BSL2, Serine/threonine-protein phosphatase BSL2 homolog, Oryza sativa

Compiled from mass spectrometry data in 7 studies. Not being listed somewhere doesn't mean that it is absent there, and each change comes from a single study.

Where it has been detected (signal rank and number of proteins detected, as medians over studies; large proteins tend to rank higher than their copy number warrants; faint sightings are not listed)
* shoot (Oryza sativa with Rhizoctonia solani)  rank 1100 of 4300 (1 study)
* shoot  rank 1200 of 4300 (1 study)
* leaf (Oryza sativa with Magnaporthe oryzae)  rank 970 of 2300 (1 study)
* leaf  rank 1700 of 7500 (5 studies, 890 to 5900)
* seed  rank 1800 of 6000 (1 study)
* seedling  rank 2000 of 4200 (1 study)

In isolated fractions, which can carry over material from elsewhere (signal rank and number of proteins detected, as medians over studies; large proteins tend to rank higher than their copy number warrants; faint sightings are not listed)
* shoot, extracellular vesicles  rank 1000 of 3900 (1 study)